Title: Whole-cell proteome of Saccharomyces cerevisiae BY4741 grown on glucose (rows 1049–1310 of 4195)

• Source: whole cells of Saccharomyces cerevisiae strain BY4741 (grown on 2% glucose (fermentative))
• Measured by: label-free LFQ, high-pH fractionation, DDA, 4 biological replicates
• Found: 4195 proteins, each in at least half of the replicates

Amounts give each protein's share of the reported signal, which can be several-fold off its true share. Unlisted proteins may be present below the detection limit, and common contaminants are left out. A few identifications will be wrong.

1049. TCB1, Tricalbin-1 [Q12466] — 0.013%
1050. RPC37, DNA-directed RNA polymerase III subunit RPC5 [P36121] — 0.013%
1051. SPC1, Signal peptidase complex subunit 1 [P46965] — 0.013%
1052. RSC8, Chromatin structure-remodeling complex protein RSC8 [P43609] — 0.013%
1053. LSB5, LAS seventeen-binding protein 5 [P25369] — 0.013%
1054. YGL082W, Uncharacterized protein YGL082W [P53155] — 0.013%
1055. NUG1, Nuclear GTP-binding protein NUG1 [P40010] — 0.013%
1056. VRP1, Verprolin [P37370] — 0.013%
1057. PRM15, Phosphoribomutase [Q03262] — 0.013%
1058. ERP1, Protein ERP1 [Q05359] — 0.013%
1059. YET3, Endoplasmic reticulum transmembrane protein 3 [Q07451] — 0.013%
1060. NOT3, General negative regulator of transcription subunit 3 [P06102] — 0.013%
1061. EMP24, Endosomal protein P24B [P32803] — 0.013%
1062. SNF12, Transcription regulatory protein SNF12 [P53628] — 0.013%
1063. YBL036C, Pyridoxal phosphate homeostasis protein [P38197] — 0.013%
1064. PUS1, tRNA pseudouridine synthase 1 [Q12211] — 0.013%
1065. VMA7, V-type proton ATPase subunit F [P39111] — 0.013%
1066. RDI1, Rho GDP-dissociation inhibitor [Q12434] — 0.013%
1067. YCL042W, Putative uncharacterized protein YCL042W [P25572] — 0.013%
1068. PRP43, Pre-mRNA-splicing factor ATP-dependent RNA helicase PRP43 [P53131] — 0.013%
1069. PIC2, Mitochondrial phosphate carrier protein 2 [P40035] — 0.013%
1070. PUP1, Proteasome subunit beta type-2 [P25043] — 0.013%
1071. GCV2, Glycine dehydrogenase (decarboxylating), mitochondrial [P49095] — 0.013%
1072. IFA38, Very-long-chain 3-oxoacyl-CoA reductase [P38286] — 0.013%
1073. MGM101, Mitochondrial genome maintenance protein MGM101 [P32787] — 0.013%
1074. XKS1, Xylulose kinase [P42826] — 0.013%
1075. RPL9B, Large ribosomal subunit protein uL6B [P51401] — 0.013%
1076. HAM1, Inosine triphosphate pyrophosphatase [P47119] — 0.013%
1077. YBR137W, UPF0303 protein YBR137W [P38276] — 0.013%
1078. YLR173W, Putative uncharacterized protein YLR173W [Q06247] — 0.013%
1079. PIN3, [PSI+] inducibility protein 3 [Q06449] — 0.013%
1080. HBS1, Elongation factor 1 alpha-like protein [P32769] — 0.013%
1081. SDH8, Succinate dehydrogenase assembly factor 4, mitochondrial [P38345] — 0.013%
1082. PAI3, Protease A inhibitor 3 [P01094] — 0.013%
1083. UTR4, Enolase-phosphatase E1 [P32626] — 0.013%
1084. PRS1, Ribose-phosphate pyrophosphokinase 1 [P32895] — 0.013%
1085. SOL2, 6-phosphogluconolactonase-like protein 2 [P37262] — 0.013%
1086. SYP1, Suppressor of yeast profilin deletion [P25623] — 0.013%
1087. NIP7, 60S ribosome subunit biogenesis protein NIP7 [Q08962] — 0.013%
1088. HEM3, Porphobilinogen deaminase [P28789] — 0.013%
1089. DSD1, D-serine dehydratase [P53095] — 0.013%
1090. SNQ2, Protein SNQ2 [P32568] — 0.013%
1091. NIF3, NGG1-interacting factor 3 [P53081] — 0.013%
1092. MIC60, MICOS complex subunit MIC60 [P36112] — 0.013%
1093. CNB1, Calcineurin subunit B [P25296] — 0.013%
1094. YKR070W, Mitochondrial hydrolase YKR070W [P36151] — 0.012%
1095. YDL144C, Uncharacterized protein YDL144C [Q07589] — 0.012%
1096. TMA10, Translation machinery-associated protein 10 [Q06177] — 0.012%
1097. SSD1, Protein SSD1 [P24276] — 0.012%
1098. ATG21, Autophagy-related protein 21 [Q02887] — 0.012%
1099. HAS1, ATP-dependent RNA helicase HAS1 [Q03532] — 0.012%
1100. MET16, Phosphoadenosine phosphosulfate reductase [P18408] — 0.012%
1101. VPS13, Intermembrane lipid transfer protein VPS13 [Q07878] — 0.012%
1102. NIT3, Omega-amidase NIT3 [P49954] — 0.012%
1103. GAR1, H/ACA ribonucleoprotein complex subunit GAR1 [P28007] — 0.012%
1104. AIM41, Altered inheritance of mitochondria protein 41, mitochondrial [Q12032] — 0.012%
1105. NUP57, Nucleoporin NUP57 [P48837] — 0.012%
1106. MDG1, Signal transduction protein MDG1 [P53885] — 0.012%
1107. MLS1, Malate synthase 1 [P30952] — 0.012%
1108. FMO1, Thiol-specific monooxygenase [P38866] — 0.012%
1109. STR3, Cystathionine beta-lyase [P53101] — 0.012%
1110. NOB1, 20S-pre-rRNA D-site endonuclease NOB1 [Q08444] — 0.012%
1111. TRM82, tRNA (guanine-N(7)-)-methyltransferase non-catalytic subunit TRM82 [Q03774] — 0.012%
1112. CCC1, Protein CCC1 [P47818] — 0.012%
1113. EMP70, Transmembrane 9 superfamily member 1 [P32802] — 0.012%
1114. NOP7, Pescadillo homolog [P53261] — 0.012%
1115. SNF1, Carbon catabolite-derepressing protein kinase [P06782] — 0.012%
1116. SEC63, Protein translocation protein SEC63 [P14906] — 0.012%
1117. ATG44, Mitofissin [Q2V2P4] — 0.012%
1118. ETT1, Enhancer of translation termination 1 [Q08421] — 0.012%
1119. SEC7, ADP-ribosylation factor guanine nucleotide-exchange factor SEC7 [P11075] — 0.012%
1120. YET1, Endoplasmic reticulum transmembrane protein 1 [P35723] — 0.012%
1121. DPL1, Sphingosine-1-phosphate lyase [Q05567] — 0.012%
1122. ADD66, Proteasome assembly chaperone 2 [P36040] — 0.012%
1123. GSH1, Glutamate--cysteine ligase [P32477] — 0.012%
1124. RBG2, Ribosome-interacting GTPase 2 [P53295] — 0.012%
1125. HPT1, Hypoxanthine-guanine phosphoribosyltransferase [Q04178] — 0.012%
1126. KIN28, Serine/threonine-protein kinase KIN28 [P06242] — 0.012%
1127. ABF1, ARS-binding factor 1 [P14164] — 0.012%
1128. DPH5, Diphthine methyl ester synthase [P32469] — 0.012%
1129. YKE2, Prefoldin subunit 6 [P52553] — 0.012%
1130. UBP1, Ubiquitin carboxyl-terminal hydrolase 1 [P25037] — 0.012%
1131. SCJ1, DnaJ-related protein SCJ1 [P25303] — 0.012%
1132. FIS1, Mitochondrial fission 1 protein [P40515] — 0.012%
1133. AIM2, Protein AIM2 [P39721] — 0.012%
1134. BCH1, Protein BCH1 [Q05029] — 0.012%
1135. BRO1, Vacuolar-sorting protein BRO1 [P48582] — 0.012%
1136. EHD3, Small ribosomal subunit protein mS47 [P28817] — 0.012%
1137. MEU1, S-methyl-5'-thioadenosine phosphorylase [Q07938] — 0.012%
1138. BRE5, UBP3-associated protein BRE5 [P53741] — 0.012%
1139. COX26, Cytochrome c oxidase subunit 26, mitochondrial [Q2V2P9] — 0.012%
1140. SUN4, Probable secreted beta-glucosidase SUN4 [P53616] — 0.012%
1141. ZTA1, Probable quinone oxidoreductase [P38230] — 0.012%
1142. PTK2, Serine/threonine-protein kinase PTK2/STK2 [P47116] — 0.012%
1143. ARX1, Probable metalloprotease ARX1 [Q03862] — 0.012%
1144. CTP1, Tricarboxylate transport protein [P38152] — 0.012%
1145. SSP120, Protein SSP120 [P39931] — 0.012%
1146. YHR022C, Uncharacterized protein YHR022C [P38763] — 0.012%
1147. RAD23, UV excision repair protein RAD23 [P32628] — 0.012%
1148. SEC16, COPII coat assembly protein SEC16 [P48415] — 0.012%
1149. TPD3, Protein phosphatase PP2A regulatory subunit A [P31383] — 0.012%
1150. YFR006W, Uncharacterized peptidase YFR006W [P43590] — 0.011%
1151. CDC55, Protein phosphatase PP2A regulatory subunit B [Q00362] — 0.011%
1152. DEF1, RNA polymerase II degradation factor 1 [P35732] — 0.011%
1153. NPY1, NAD-capped RNA hydrolase NPY1 [P53164] — 0.011%
1154. NAT5, N-alpha-acetyltransferase NAT5 [Q08689] — 0.011%
1155. RSC6, Chromatin structure-remodeling complex protein RSC6 [P25632] — 0.011%
1156. SRO9, RNA-binding protein SRO9 [P25567] — 0.011%
1157. GLO4, Hydroxyacylglutathione hydrolase, mitochondrial [Q12320] — 0.011%
1158. CWH41, Mannosyl-oligosaccharide glucosidase [P53008] — 0.011%
1159. SPT6, Transcription elongation factor SPT6 [P23615] — 0.011%
1160. TMA7, Translation machinery-associated protein 7 [Q3E764] — 0.011%
1161. RPO21, DNA-directed RNA polymerase II subunit RPB1 [P04050] — 0.011%
1162. ARH1, Probable NADPH:adrenodoxin oxidoreductase, mitochondrial [P48360] — 0.011%
1163. UFD1, Ubiquitin fusion degradation protein 1 [P53044] — 0.011%
1164. PPN1, Endopolyphosphatase [Q04119] — 0.011%
1165. MYO3, Myosin-3 [P36006] — 0.011%
1166. CHO1, CDP-diacylglycerol--serine O-phosphatidyltransferase [P08456] — 0.011%
1167. HSP30, 30 kDa heat shock protein [P25619] — 0.011%
1168. SXM1, Importin beta SMX1 [Q04175] — 0.011%
1169. EMC2, ER membrane protein complex subunit 2 [P47133] — 0.011%
1170. APT1, Adenine phosphoribosyltransferase 1 [P49435] — 0.011%
1171. PCS60, Oxalate--CoA ligase [P38137] — 0.011%
1172. CMK2, Calcium/calmodulin-dependent protein kinase II [P22517] — 0.011%
1173. YCK2, Casein kinase I homolog 2 [P23292] — 0.011%
1174. ARO7, Chorismate mutase [P32178] — 0.011%
1175. RRB1, Ribosome assembly protein RRB1 [Q04225] — 0.011%
1176. RNY1, Ribonuclease T2-like [Q02933] — 0.011%
1177. GPX2, Glutathione peroxidase-like peroxiredoxin 2 [P38143] — 0.011%
1178. ERO1, Endoplasmic oxidoreductin-1 [Q03103] — 0.011%
1179. ERG9, Squalene synthase ERG9 [P29704] — 0.011%
1180. YCK1, Casein kinase I homolog 1 [P23291] — 0.011%
1181. HXT5, Probable glucose transporter HXT5 [P38695] — 0.011%
1182. FPK1, Flippase kinase 1 [P53739] — 0.011%
1183. MSC7, Putative aldehyde dehydrogenase-like protein YHR039C [P38694] — 0.011%
1184. COX5A, Cytochrome c oxidase subunit 5A, mitochondrial [P00424] — 0.011%
1185. CDC13, Cell division control protein 13 [P32797] — 0.011%
1186. MSS51, Protein MSS51, mitochondrial [P32335] — 0.011%
1187. CNA1, Serine/threonine-protein phosphatase 2B catalytic subunit A1 [P23287] — 0.011%
1188. VMA9, V-type proton ATPase subunit e [Q3E7B6] — 0.011%, detected in 3 of 4
1189. SAM4, Homocysteine S-methyltransferase 2 [Q08985] — 0.011%
1190. MCD4, GPI ethanolamine phosphate transferase 1 [P36051] — 0.011%
1191. EUG1, Protein disulfide-isomerase EUG1 [P32474] — 0.011%
1192. ADI1, Acireductone dioxygenase [Q03677] — 0.011%
1193. AST2, Protein AST2 [P39945] — 0.011%
1194. PMT4, Dolichyl-phosphate-mannose--protein mannosyltransferase 4 [P46971] — 0.011%
1195. CSL4, Exosome complex component CSL4 [P53859] — 0.011%
1196. TIF4632, Eukaryotic initiation factor 4F subunit p130 [P39936] — 0.011%
1197. BRX1, Ribosome biogenesis protein BRX1 [Q08235] — 0.011%
1198. QCR10, Cytochrome b-c1 complex subunit 10, mitochondrial [P37299] — 0.011%
1199. DAP2, Dipeptidyl aminopeptidase B [P18962] — 0.011%
1200. PSP2, Protein PSP2 [P50109] — 0.011%
1201. GGA1, ADP-ribosylation factor-binding protein GGA1 [Q06336] — 0.011%
1202. SHS1, Seventh homolog of septin 1 [Q07657] — 0.011%
1203. KRE2, Glycolipid 2-alpha-mannosyltransferase [P27809] — 0.011%
1204. CDC36, General negative regulator of transcription subunit 2 [P06100] — 0.011%
1205. EMG1, Ribosomal RNA small subunit methyltransferase NEP1 [Q06287] — 0.011%
1206. PFD1, Prefoldin subunit 1 [P46988] — 0.01%
1207. NUS1, Dehydrodolichyl diphosphate synthase complex subunit NUS1 [Q12063] — 0.01%
1208. PMD1, Negative regulator of sporulation PMD1 [P32634] — 0.01%
1209. MRH1, Protein MRH1 [Q12117] — 0.01%
1210. OSH6, Oxysterol-binding protein homolog 6 [Q02201] — 0.01%
1211. RPN5, 26S proteasome regulatory subunit RPN5 [Q12250] — 0.01%
1212. OSH2, Oxysterol-binding protein homolog 2 [Q12451] — 0.01%
1213. AOS1, DNA damage tolerance protein RHC31 [Q06624] — 0.01%
1214. CYC1, Cytochrome c isoform 1 [P00044] — 0.01%
1215. CRP1, Cruciform DNA-recognizing protein 1 [P38845] — 0.01%
1216. CYC8, General transcriptional corepressor CYC8 [P14922] — 0.01%
1217. SDS23, Protein SDS23 [P53172] — 0.01%
1218. HHO1, Histone H1 [P53551] — 0.01%
1219. EPS1, ER-retained PMA1-suppressing protein 1 [P40557] — 0.01%
1220. RNR1, Ribonucleoside-diphosphate reductase large chain 1 [P21524] — 0.01%
1221. ITR1, Myo-inositol transporter 1 [P30605] — 0.01%
1222. MET13, Methylenetetrahydrofolate reductase 2 [P53128] — 0.01%
1223. NAN1, NET1-associated nuclear protein 1 [Q02931] — 0.01%
1224. DID4, DOA4-independent degradation protein 4 [P36108] — 0.01%
1225. DBP3, ATP-dependent RNA helicase DBP3 [P20447] — 0.01%
1226. DOT5, Peroxiredoxin DOT5 [P40553] — 0.01%
1227. DLD1, D-lactate dehydrogenase [cytochrome] 1, mitochondrial [P32891] — 0.01%
1228. AIM46, Altered inheritance of mitochondria protein 46, mitochondrial [P38885] — 0.01%
1229. PTM1, Membrane protein PTM1 [P32857] — 0.01%
1230. YOR289W, Uncharacterized protein YOR289W [Q12012] — 0.01%
1231. YPS1, Aspartic proteinase 3 [P32329] — 0.01%
1232. STB3, Protein STB3 [Q12427] — 0.01%
1233. UIP4, ULP1-interacting protein 4 [Q08926] — 0.01%
1234. BOS1, Protein transport protein BOS1 [P25385] — 0.01%
1235. MIC19, MICOS complex subunit MIC19 [P43594] — 0.01%
1236. PMA2, Plasma membrane ATPase 2 [P19657] — 0.01%
1237. TRR2, Thioredoxin reductase 2, mitochondrial [P38816] — 0.01%
1238. CDC21, Thymidylate synthase [P06785] — 0.01%
1239. MDH2, Malate dehydrogenase, cytoplasmic [P22133] — 0.01%
1240. KRE33, RNA cytidine acetyltransferase [P53914] — 0.01%
1241. SGT1, Protein SGT1 [Q08446] — 0.01%
1242. RFA1, Replication factor A protein 1 [P22336] — 0.01%
1243. CCR4, CCR4-Not complex 3'-5'-exoribonuclease subunit Ccr4 [P31384] — 0.01%
1244. YUH1, Ubiquitin carboxyl-terminal hydrolase YUH1 [P35127] — 0.0099%
1245. RSM28, Small ribosomal subunit protein mS46 [Q03430] — 0.0099%
1246. YGR250C, Uncharacterized RNA-binding protein YGR250C [P53316] — 0.0099%
1247. INO80, Chromatin-remodeling ATPase INO80 [P53115] — 0.0099%
1248. STO1, Nuclear cap-binding protein complex subunit 1 [P34160] — 0.0099%
1249. HMG1, 3-hydroxy-3-methylglutaryl-coenzyme A reductase 1 [P12683] — 0.0099%
1250. PTC5, [Pyruvate dehydrogenase [acetyl-transferring]]-phosphatase 1, mitochondrial [Q12511] — 0.0098%
1251. SRP101, Signal recognition particle receptor subunit alpha homolog [P32916] — 0.0098%
1252. YME2, Mitochondrial escape protein 2 [P32843] — 0.0098%
1253. TPO3, Polyamine transporter 3 [Q06451] — 0.0098%
1254. DFR1, Dihydrofolate reductase [P07807] — 0.0098%
1255. PPH22, Serine/threonine-protein phosphatase PP2A-2 catalytic subunit [P23595] — 0.0098%
1256. PRP19, Pre-mRNA-processing factor 19 [P32523] — 0.0098%
1257. ATH1, Periplasmic acid trehalase ATH1 [P48016] — 0.0098%
1258. ISN1, IMP-specific 5'-nucleotidase 1 [Q99312] — 0.0098%
1259. DUT1, Deoxyuridine 5'-triphosphate nucleotidohydrolase [P33317] — 0.0098%
1260. UTP15, U3 small nucleolar RNA-associated protein 15 [Q04305] — 0.0098%
1261. TAF14, Transcription initiation factor TFIID subunit 14 [P35189] — 0.0098%
1262. SRP54, Signal recognition particle subunit SRP54 [P20424] — 0.0098%
1263. MRPS8, Small ribosomal subunit protein uS8m [Q03799] — 0.0097%
1264. TRM8, tRNA (guanine-N(7)-)-methyltransferase [Q12009] — 0.0097%
1265. HEM13, Oxygen-dependent coproporphyrinogen-III oxidase [P11353] — 0.0097%
1266. YPL247C, WD repeat-containing protein YPL247C [Q12523] — 0.0097%
1267. ARG8, Acetylornithine aminotransferase, mitochondrial [P18544] — 0.0096%
1268. NOP2, 25S rRNA (cytosine(2870)-C(5))-methyltransferase [P40991] — 0.0096%
1269. HEM12, Uroporphyrinogen decarboxylase [P32347] — 0.0096%
1270. EMP47, Protein EMP47 [P43555] — 0.0096%
1271. CDC11, Cell division control protein 11 [P32458] — 0.0096%
1272. NMT1, Glycylpeptide N-tetradecanoyltransferase [P14743] — 0.0095%
1273. OXP1, 5-oxoprolinase [P28273] — 0.0095%
1274. MET2, Homoserine O-acetyltransferase [P08465] — 0.0095%
1275. HSP33, Probable glutathione-independent glyoxalase HSP33 [Q08914] — 0.0095%
1276. VPS60, Vacuolar protein-sorting-associated protein 60 [Q03390] — 0.0095%
1277. SEG1, Eisosome protein SEG1 [Q04279] — 0.0095%
1278. FSH2, Family of serine hydrolases 2 [Q05015] — 0.0095%
1279. UTP13, U3 small nucleolar RNA-associated protein 13 [Q05946] — 0.0095%
1280. SNC2, Synaptobrevin homolog 2 [P33328] — 0.0095%
1281. CKI1, Choline kinase [P20485] — 0.0095%
1282. CDC1, Cell division control protein 1 [P40986] — 0.0095%
1283. AAP1, Alanine/arginine aminopeptidase [P37898] — 0.0094%
1284. FAA4, Long-chain-fatty-acid--CoA ligase 4 [P47912] — 0.0094%
1285. OAC1, Mitochondrial oxaloacetate transport protein [P32332] — 0.0094%
1286. TMA64, Translation machinery-associated protein 64 [Q04600] — 0.0094%
1287. SRP68, Signal recognition particle subunit SRP68 [P38687] — 0.0094%
1288. VIP1, Inositol hexakisphosphate and diphosphoinositol-pentakisphosphate kinase [Q06685] — 0.0094%
1289. PXP2, Peroxisomal protein 2 [P47148] — 0.0094%
1290. YNL194C, Uncharacterized plasma membrane protein YNL194C [P40169] — 0.0094%
1291. YOR111W, dTTP/UTP pyrophosphatase [Q99210] — 0.0093%
1292. PAL1, Protein PAL1 [Q05518] — 0.0093%
1293. CAF16, CCR4-associated factor 16 [P43569] — 0.0093%
1294. LSM4, LSM complex subunit LSM4 [P40070] — 0.0093%
1295. APM3, AP-3 complex subunit mu [P38153] — 0.0093%
1296. YDR391C, Uncharacterized protein YDR391C [Q04170] — 0.0093%
1297. RCN2, Regulator of calcineurin 2 [Q12044] — 0.0093%
1298. TUB3, Tubulin alpha-3 chain [P09734] — 0.0093%
1299. MDJ1, DnaJ homolog 1, mitochondrial [P35191] — 0.0093%
1300. NUC1, Mitochondrial nuclease [P08466] — 0.0093%
1301. FAR8, Factor arrest protein 8 [Q05040] — 0.0092%
1302. CDC39, General negative regulator of transcription subunit 1 [P25655] — 0.0092%
1303. GIR2, Protein GIR2 [Q03768] — 0.0091%
1304. MCY1, Putative mitochondrial cysteine synthase [P53206] — 0.0091%
1305. SEC66, Translocation protein SEC66 [P33754] — 0.0091%
1306. AMD1, AMP deaminase [P15274] — 0.0091%
1307. URA10, Orotate phosphoribosyltransferase 2 [P30402] — 0.0091%
1308. YAH1, Adrenodoxin homolog, mitochondrial [Q12184] — 0.009%
1309. PWP1, Periodic tryptophan protein 1 [P21304] — 0.009%
1310. NAB2, Nuclear polyadenylated RNA-binding protein NAB2 [P32505] — 0.009%